Title: Histone-lysine N-trimethyltransferase SMYD5 (Smyd5), Mesocricetus auratus

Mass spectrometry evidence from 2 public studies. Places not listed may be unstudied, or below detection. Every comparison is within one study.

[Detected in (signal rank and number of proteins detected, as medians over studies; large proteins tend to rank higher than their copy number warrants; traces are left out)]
• inferior colliculus [no. 3400 of 5000 (1 study)]
• BHK-21 cells [no. 4100 of 7000 (1 study)]

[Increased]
• hamster BHK-21 fibroblast cells; 4 °C cold exposure vs 37 °C: 1.4× (n=4)